## Arabidopsis thaliana Selenoprotein O (SELO)

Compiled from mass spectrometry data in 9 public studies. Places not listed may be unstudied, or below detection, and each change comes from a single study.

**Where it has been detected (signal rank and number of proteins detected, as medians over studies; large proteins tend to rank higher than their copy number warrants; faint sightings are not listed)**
seed  rank 1300 of 7800 (1 study)
rosette  rank 870 of 1600 (1 study)
seedling  rank 2000 of 5800 (3 studies, 1500 to 3100)
leaf  rank 1300 of 2100 (3 studies, 1200 to 1700)

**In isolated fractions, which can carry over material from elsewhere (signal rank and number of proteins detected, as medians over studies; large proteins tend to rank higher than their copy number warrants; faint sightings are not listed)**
cell suspension culture, soluble fraction  rank 560 of 6000 (1 study)